**SMAP FI20236p1 in Drosophila melanogaster**

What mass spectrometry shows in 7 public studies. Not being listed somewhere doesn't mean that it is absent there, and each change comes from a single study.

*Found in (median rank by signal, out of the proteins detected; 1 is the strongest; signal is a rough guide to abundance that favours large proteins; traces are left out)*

S2 cells (Drosophila melanogaster with Cricket paralysis virus) | #420 of 1400 (1 study)
S2 cells | #470 of 1400 (1 study)
S2R+ cells | #1800 of 4200 (1 study)
testis | #2700 of 5700 (1 study)
larva | #3100 of 5100 (2 studies, 3100 to 3200)
prepupa | #3800 of 6900 (1 study)

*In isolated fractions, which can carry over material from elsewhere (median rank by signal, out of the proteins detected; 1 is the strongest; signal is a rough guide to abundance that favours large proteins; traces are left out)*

L2-4 cells, soluble nuclear extract | #760 of 3800 (1 study)

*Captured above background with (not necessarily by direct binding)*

cytosolic V5-TurboID vs lacZ without TurboID, in NeutrAvidin pull-downs of biotinylated proteins from fat body of non-ablated Drosophila melanogaster larvae, sampled at the 0 h time point: quantified only in cytosolic V5-TurboID (n=3)